Canis lupus Polysacc_synt_4 domain-containing protein (PBDC1) [E2RSR4]

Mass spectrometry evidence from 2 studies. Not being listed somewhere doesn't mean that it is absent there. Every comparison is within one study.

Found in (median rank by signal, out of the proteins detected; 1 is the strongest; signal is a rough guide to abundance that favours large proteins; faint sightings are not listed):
• MDCK cells (Canis lupus familiaris with Influenza A virus) | no. 400 of 1300 (1 study)
• SI-6 cells (Canis lupus familiaris with Influenza A virus) | no. 440 of 1300 (1 study)
• endothelial colony-forming cells | no. 1300 of 7200 (1 study)